Title: RPL34 – Large ribosomal subunit protein eL34, Bos taurus [F1ML72]

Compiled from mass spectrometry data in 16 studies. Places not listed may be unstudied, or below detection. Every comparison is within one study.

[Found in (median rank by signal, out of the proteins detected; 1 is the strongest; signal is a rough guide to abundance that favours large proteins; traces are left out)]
* myoblasts; no. 110 of 4800 (1 study)
* cumulus cells; no. 400 of 2100 (1 study)
* submandibular gland; no. 520 of 3100 (1 study)
* MDBK cells (Bos taurus with Caprine alphaherpesvirus 1); no. 580 of 3100 (1 study)
* MDBK cells; no. 610 of 3100 (1 study)
* blastocyst; no. 570 of 2300 (1 study)
* endometrial epithelial cells; no. 520 of 1700 (1 study)
* anterior pituitary; no. 1000 of 3800 (1 study)
* testis; no. 1700 of 4400 (1 study)
* rumen epithelium; no. 1500 of 3000 (1 study)
* kidney; no. 2000 of 5200 (1 study)
* granulosa cells; no. 2100 of 4100 (1 study)

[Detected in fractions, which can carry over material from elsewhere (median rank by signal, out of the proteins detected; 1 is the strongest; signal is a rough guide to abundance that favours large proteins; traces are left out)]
* uterine fluid, extracellular vesicles; no. 210 of 1600 (2 studies, 200 to 220)
* heart, mitochondria; no. 940 of 3500 (1 study)
* rod outer segments, membranes; no. 870 of 2900 (1 study)

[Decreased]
* conventional differentiation medium vs undifferentiated myoblasts in myoblast medium, in primary bovine myoblast lines derived from skeletal muscle and expanded in culture: 1.8× (n=2)

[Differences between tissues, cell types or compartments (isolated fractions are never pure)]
* outer cortex region 1 vs outer cortex region 2, in insoluble fraction of lens cortex fiber cells from bovine lenses: 2.4× higher (n=4)